== At4g37480, Chaperone DnaJ-domain superfamily protein in Arabidopsis thaliana ==

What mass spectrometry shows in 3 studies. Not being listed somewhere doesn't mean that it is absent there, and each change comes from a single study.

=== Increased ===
  leaves of mature rosette of Arabidopsis thaliana; ciaf1-1 mutant vs wild type Col-0: 1.3x (n=2)
  seeds of Arabidopsis thaliana accession Cvi-0; imbibed (48 h) vs after-ripened seeds, monosomal fraction: 5.9x (n=3)

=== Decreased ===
  roots of 11-day-old Arabidopsis thaliana seedlings; 10 mM KNO3 vs 1 mM KNO3, in anac mutant: 3.8x (n=3)